# GNMT, Glycine N-methyltransferase in Sus scrofa [Q29555]

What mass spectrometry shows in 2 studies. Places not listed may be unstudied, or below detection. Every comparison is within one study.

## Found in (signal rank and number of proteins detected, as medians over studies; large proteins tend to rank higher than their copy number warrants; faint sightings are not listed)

liver | rank 650 of 1500 (1 study)
liver | rank 810 of 1900 (1 study)

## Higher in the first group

liver of two-year-old female pigs; MIDY (mutant INS gene induced diabetes) vs wild type: 2-fold (n=4)